**STRN4, Striatin-4, Homo sapiens (entries 1 to 202 of 607)**

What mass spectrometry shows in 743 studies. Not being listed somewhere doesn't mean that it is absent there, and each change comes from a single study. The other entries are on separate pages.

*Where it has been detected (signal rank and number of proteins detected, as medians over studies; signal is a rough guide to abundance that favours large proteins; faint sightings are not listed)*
high-grade glioma; rank 310 of 4600 (1 study)
pancreatic stroma; rank 500 of 5300 (1 study)
myotubes; rank 880 of 4800 (1 study)
thyroid gland; rank 840 of 4000 (1 study)
iPSC-derived midbrain progenitor cells; rank 1200 of 6700 (1 study)
cancer-associated fibroblasts; rank 1400 of 6700 (2 studies, 1100 to 1600)
platelets; rank 1000 of 3300 (6 studies, 780 to 1600)
DKFZ-BT66 cells; rank 1300 of 5700 (1 study)
blood platelets; rank 1000 of 3200 (3 studies, 810 to 2000)
MRC-5 cells (Homo sapiens with Simian adenovirus Y25 with Severe acute respiratory syndrome coronavirus 2); rank 1400 of 5900 (1 study)
iPSC-derived dopaminergic neurons; rank 1700 of 8800 (1 study)
brain organoids (Homo sapiens with Oropouche virus); rank 1400 of 5200 (1 study)
MRC-5 cells; rank 1500 of 5900 (1 study)
SW1990 cells; rank 1700 of 7000 (1 study)
stem cell-derived cerebral organoids; rank 1500 of 5600 (1 study)
medulloblastoma tumor; rank 1900 of 8300 (1 study)
induced hepatocytes; rank 1600 of 5900 (1 study)
iPSC-derived astrocytes (Homo sapiens with JC polyomavirus); rank 1800 of 7600 (1 study)
kidney tubules; rank 1500 of 5000 (1 study)
cancer cell lines; rank 1800 of 6900 (2 studies, 1400 to 2200)
SCaBER cells; rank 1600 of 5400 (1 study)
H9 embryonic stem cells; rank 1500 of 4600 (1 study)
IGROV1 cells; rank 1600 of 5200 (1 study)
MO3.13 cells; rank 930 of 1700 (1 study)
induced pluripotent stem cells; rank 2000 of 7700 (15 studies, middle half 1800 to 2500)
LS1034 cells; rank 2000 of 7900 (1 study)
iPSC-derived myoblasts; rank 1700 of 5700 (1 study)
KURAMOCHI cells; rank 1700 of 5100 (1 study)
choroid plexus organoids; rank 1900 of 6300 (1 study)
SK-MEL-28 cells; rank 2500 of 11000 (1 study)
LPS141 cells; rank 1900 of 6600 (1 study)
HCCLM3 cells; rank 1800 of 5800 (1 study)
iPSC-derived neuronal cells; rank 2100 of 7600 (1 study)
MCF7 and T47D cells; rank 2100 of 7400 (1 study)
hippocampal graft (Homo sapiens with Mus musculus); rank 2100 of 7600 (1 study)
urothelial cells (Homo sapiens with BK polyomavirus); rank 2100 of 7500 (1 study)
peripheral blood mononuclear cells; rank 1900 of 6500 (2 studies, 1800 to 2100)
induced neurons; rank 2000 of 6700 (4 studies, 1500 to 2500)
urothelial cells; rank 2100 of 7500 (1 study)
lentoid bodies; rank 2300 of 8700 (1 study)
LGG275 astrocytoma cells; rank 1800 of 5300 (1 study)
cultured adipocytes; rank 1900 of 6000 (1 study)
pluripotent stem cell-derived neurons; rank 1600 of 4100 (1 study)
NB4 cells; rank 1800 of 4900 (2 studies, 1500 to 2000)
cultured breast cell line; rank 2100 of 6900 (1 study)
medulloblastoma; rank 2200 of 7700 (2 studies, 1900 to 2600)
RCC4 cells; rank 2000 of 6300 (1 study)
neural stem cells; rank 2300 of 8400 (2 studies, 1700 to 3000)
cortical organoids; rank 1800 of 4900 (4 studies, 1600 to 3300)
A2780 cells; rank 2000 of 6100 (4 studies, 960 to 2500)
AGS cells; rank 1900 of 5300 (3 studies, 1700 to 2300)
RPTEC/TERT1 cells; rank 1600 of 4000 (1 study)
melanoma tumor; rank 1400 of 2700 (1 study)
organotypic epidermis; rank 2100 of 6700 (1 study)
telencephalic organoids; rank 2000 of 5900 (1 study)
iPSC-derived neural cells; rank 2400 of 8300 (1 study)
BJ-5ta cells; rank 2100 of 6400 (1 study)
iPSC-derived cortical neurons; rank 1900 of 5500 (2 studies, 1400 to 2400)
1321N1 cells; rank 2800 of 11000 (1 study)
MD55A3 cells; rank 2300 of 7700 (1 study)
vertebra; rank 2000 of 5700 (1 study)
ARPE-19 cells; rank 2400 of 8300 (1 study)
CD34+ hematopoietic stem/progenitor cells; rank 2300 of 7000 (1 study)
embryonic stem cells; rank 2300 of 7200 (5 studies, 1900 to 2700)
renal proximal tubular epithelial cells (Homo sapiens with BK polyomavirus); rank 2400 of 7500 (1 study)
hTERT RPE-1 cells; rank 2400 of 7800 (2 studies, 2300 to 2600)
SK-MEL-2 cells; rank 2200 of 6600 (1 study)
IMR-90 cells; rank 2400 of 7500 (1 study)
TIG-3 cells; rank 2300 of 6700 (1 study)
BeWo b30 cells; rank 1800 of 4000 (1 study)
mesenchymal stem cells; rank 2300 of 6900 (2 studies, 1700 to 2900)
hESC-derived organoids; rank 2400 of 7200 (1 study)
SaOS-2 cells; rank 2300 of 7000 (1 study)
LM3 cells; rank 2000 of 5300 (1 study)
iPSC-derived cardiac cells; rank 2300 of 6800 (1 study)
renal proximal tubular epithelial cells; rank 2400 of 7500 (1 study)
NT2 cells; rank 2200 of 6100 (2 studies, 1500 to 2900)
iPSC-derived cardiomyocytes; rank 2200 of 6100 (6 studies, 1800 to 3200)
KBM-7 cells; rank 2500 of 7500 (1 study)
bronchial epithelial cells (Homo sapiens with Severe acute respiratory syndrome-related coronavirus); rank 2100 of 5400 (1 study)
UPMM3 cells; rank 1700 of 3200 (1 study)
iPSC-derived neurons; rank 2400 of 6800 (6 studies, 1800 to 3500)
A549 cells (Homo sapiens with Influenza B virus); rank 2100 of 5300 (1 study)
HUVEC-CS cells; rank 2300 of 5900 (1 study)
HPAC cells; rank 2300 of 6100 (1 study)
glioblastoma cells; rank 2500 of 7200 (3 studies, 2400 to 4400)
OECM-1 cells; rank 2400 of 6700 (1 study)
CD4+ T cells; rank 2600 of 7700 (2 studies, 1500 to 3700)
cerebral organoids; rank 2300 of 6100 (7 studies, 940 to 3000)
LX-2 cells; rank 2600 of 7300 (2 studies, 2300 to 2800)
SK-MEL-147 cells; rank 2700 of 8000 (1 study)
foreskin fibroblasts; rank 2600 of 7200 (1 study)
acute myeloid leukemia cells; rank 2000 of 4300 (1 study)
A549-ACE2 cells (Homo sapiens with Severe acute respiratory syndrome-related coronavirus); rank 2300 of 5700 (1 study)
A549 cells (Homo sapiens with Severe acute respiratory syndrome coronavirus 2); rank 2400 of 6000 (2 studies, 1800 to 2900)
SH-SY5Y cells; rank 2700 of 7500 (12 studies, middle half 2200 to 3200)
embryoid bodies; rank 2600 of 7200 (1 study)
D283 Med cells; rank 3000 of 9600 (1 study)
NT2-D1 cells; rank 2100 of 4800 (1 study)
GAMG cells; rank 2700 of 7400 (1 study)
H226 cells; rank 1700 of 3100 (1 study)
dermal microvascular endothelial cells; rank 2500 of 6700 (2 studies, 2300 to 2800)
SK-OV-3 cells; rank 2200 of 4800 (3 studies, 1500 to 2900)
bronchial epithelial cells; rank 2300 of 5500 (1 study)
MFM223 and MDA-MB-231 cells; rank 2600 of 6900 (1 study)
Ishikawa cells; rank 2300 of 5400 (2 studies, 2200 to 2400)
pancreatic duct-like organoids; rank 2200 of 5200 (2 studies, 1700 to 2800)
COR-L24 cells; rank 2900 of 8500 (1 study)
skeletal muscle fibers; rank 1800 of 3200 (1 study)
Hep3B2.1-7 cells; rank 2600 of 6600 (1 study)
tumor; rank 2500 of 6200 (1 study)
bronchial epithelial cells (Homo sapiens with Severe acute respiratory syndrome coronavirus 2); rank 2300 of 5400 (1 study)
UPMM2 cells; rank 1700 of 3000 (1 study)
OCI-Ly1 cells; rank 2800 of 7900 (1 study)
K029A cells; rank 2600 of 6600 (1 study)
Merkel cell carcinoma xenograft tumor (Homo sapiens with Mus musculus); rank 3300 of 11000 (1 study)
EGI-1 cells; rank 2400 of 5800 (1 study)
microglia; rank 2700 of 7200 (1 study)
WM239A cells; rank 2700 of 7200 (1 study)
JJN-3 cells; rank 3000 of 8400 (1 study)
TT cells; rank 2900 of 8100 (1 study)
bone marrow plasma cells; rank 2500 of 5900 (1 study)
pelvis bone marrow; rank 2400 of 5500 (1 study)
kidney endothelial cells; rank 3000 of 8500 (1 study)
MDA-MB-468 cells; rank 2700 of 6700 (3 studies, 2600 to 3600)
H460 cells; rank 2600 of 6500 (1 study)
NB1 cells; rank 3000 of 8300 (2 studies, 2800 to 3200)
mesangial cells; rank 2700 of 6800 (1 study)
SNU-C5 cells (Homo sapiens with Escherichia coli); rank 3100 of 9100 (1 study)
esophagus; rank 2500 of 5800 (3 studies, 2200 to 2900)
brain endothelial cells; rank 3000 of 8500 (1 study)
lung endothelial cells; rank 3000 of 8500 (1 study)
RT-112 cells; rank 1700 of 2600 (1 study)
cholangiocytes; rank 2900 of 7500 (1 study)
AC16 cells (Homo sapiens with Severe acute respiratory syndrome coronavirus 2); rank 2200 of 4400 (1 study)
blood outgrowth endothelial cells; rank 3000 of 8300 (1 study)
VCaP cells; rank 2600 of 6300 (2 studies, 2500 to 2700)
SNU-C5 cells; rank 3000 of 8000 (1 study)
CA1 region of hippocampus; rank 2400 of 5300 (1 study)
HEK293 cells; rank 2700 of 6800 (36 studies, middle half 2300 to 3000)
Calu-3 cells (Homo sapiens with Severe acute respiratory syndrome coronavirus 2); rank 2900 of 7400 (4 studies, 2700 to 3200)
prefrontal cortex; rank 3100 of 8500 (1 study)
CD34+ bone marrow cells; rank 2100 of 4100 (1 study)
trophectoderm-like cells; rank 3100 of 8600 (1 study)
cardiac microtissue; rank 1900 of 3300 (1 study)
A549 cells (Homo sapiens with Simian adenovirus Y25 with Severe acute respiratory syndrome coronavirus 2); rank 2700 of 6400 (1 study)
fibroblasts (Homo sapiens with Human betaherpesvirus 5); rank 2800 of 6900 (1 study)
endothelial cells; rank 2200 of 4300 (1 study)
U-87 MG cells; rank 3000 of 7900 (2 studies)
HEK293T cells; rank 2600 of 6000 (30 studies, middle half 2200 to 3400)
breast tumor; rank 2400 of 4900 (1 study)
NCI-H1568 cells; rank 2900 of 7200 (1 study)
HEK293 Flp-In cells; rank 3100 of 8400 (1 study)
skin organoid epidermis; rank 2900 of 7100 (1 study)
A-498 cells; rank 2900 of 7400 (1 study)
glioma stem cells; rank 3100 of 8500 (2 studies, 2900 to 3400)
neutrophils; rank 2200 of 4100 (2 studies, 940 to 3400)
luminal progenitor cells; rank 2600 of 5800 (1 study)
HLE-B3 cells; rank 2300 of 4600 (1 study)
meibomian gland carcinoma cells; rank 2100 of 3800 (1 study)
liver endothelial cells; rank 3200 of 8400 (1 study)
entorhinal cortex; rank 2400 of 4800 (1 study)
lymphoma cell lines; rank 3300 of 9100 (1 study)
articular chondrocytes; rank 2900 of 7200 (1 study)
colorectal adenoma; rank 2700 of 6300 (2 studies, 2100 to 3400)
NCI-H2030 cells; rank 2600 of 5600 (2 studies, 2400 to 2800)
lung tumor; rank 2800 of 6600 (3 studies, 2800 to 4600)
SNU-423 cells; rank 2800 of 6600 (1 study)
HMy2.C1R cells; rank 3000 of 7700 (1 study)
HUVEC; rank 2800 of 6500 (5 studies, 2100 to 3800)
OVCAR-8 cells; rank 2800 of 6300 (2 studies, 1800 to 3700)
MAST109 cells; rank 3200 of 8700 (1 study)
UPMD2 cells; rank 2000 of 3200 (1 study)
valve interstitial cells; rank 3000 of 7600 (1 study)
brain microvascular endothelial cells; rank 2400 of 4900 (5 studies, 1700 to 3400)
JeKo-1 cells; rank 2600 of 5500 (1 study)
SET-2 cells; rank 2700 of 5900 (1 study)
cardiac endothelial cells; rank 3200 of 8400 (1 study)
A431 cells; rank 3100 of 8000 (2 studies, 2700 to 3500)
Ewing sarcoma cells; rank 3000 of 7300 (1 study)
BLM cells; rank 3100 of 7700 (1 study)
iPSC-derived retinal pigment epithelium; rank 3000 of 7600 (1 study)
MEL202 R625G-DEG cells; rank 3100 of 7900 (1 study)
aortic endothelial cells; rank 3200 of 8600 (1 study)
skull; rank 2500 of 5100 (1 study)
LS180 cells; rank 3700 of 11000 (1 study)
A1847 cells; rank 2300 of 4400 (1 study)
iPS cells; rank 2200 of 3800 (4 studies, 1800 to 2800)
ChiPS4 cells; rank 2200 of 3900 (1 study)
urothelial tumor cells; rank 2200 of 3700 (1 study)
nasal mucosa; rank 2200 of 4000 (1 study)
fibroblasts; rank 3000 of 7000 (4 studies, 2600 to 3300)
peripheral blood leukocytes; rank 2300 of 4100 (1 study)
endothelial colony forming cells; rank 3200 of 8300 (1 study)
hepatic progenitor cells; rank 2100 of 3400 (1 study)
H1944 cells; rank 1800 of 2700 (1 study)
naive pluripotent stem cells; rank 2300 of 4300 (1 study)
HCT116 cells; rank 2700 of 6000 (24 studies, middle half 2300 to 3000)
vertebra bone marrow; rank 2600 of 5400 (1 study)
Mono-Mac-6 cells; rank 2800 of 6000 (1 study)
HBEC3-KT cells; rank 2400 of 4600 (1 study)
143B cells; rank 2400 of 4500 (1 study)